# TG 22:4_30:0

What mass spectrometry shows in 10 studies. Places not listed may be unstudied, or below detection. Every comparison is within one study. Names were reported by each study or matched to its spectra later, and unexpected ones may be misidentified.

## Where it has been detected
  blood plasma (Homo sapiens) — 3 studies
  blood serum (Homo sapiens) — 1 study
  umbilical cord blood plasma (Homo sapiens) — 1 study
  MCF-7 cells (Homo sapiens) — 1 study
  T-47D cells (Homo sapiens) — 1 study
  A549 cells (Homo sapiens) — 1 study
  liver (Mus musculus) — 1 study
  white adipose tissue (Myotis lucifugus) — 1 study

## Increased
  TLR3 ligand (48 h) vs no ligand, both preloaded with acetylated LDL, in bone marrow-derived macrophages from male C57BL/6J mice: 4.6x (n=4)
  TLR4 ligand (48 h) vs no ligand, both preloaded with acetylated LDL, in bone marrow-derived macrophages from male C57BL/6J mice: 3.3x (n=4)
  TLR7 ligand (48 h) vs no ligand, both preloaded with acetylated LDL, in bone marrow-derived macrophages from male C57BL/6J mice: 3.7x (n=4)
  giredestrant (1 nM, 7 days) vs DMSO, in human MCF-7 breast cancer cells: 2.2x (n=4)
  palbociclib (200 nM, 7 days) vs DMSO, in human MCF-7 breast cancer cells: 1.7x (n=4)
  giredestrant plus palbociclib (7 days) vs DMSO, in human MCF-7 breast cancer cells: 5x (n=4)
  giredestrant (1 nM, 7 days) vs DMSO, in human T-47D breast cancer cells: 1.6x (n=4)
  palbociclib (200 nM, 7 days) vs DMSO, in human T-47D breast cancer cells: 1.5x (n=4)
  giredestrant plus palbociclib (7 days) vs DMSO, in human T-47D breast cancer cells: 2x (n=4)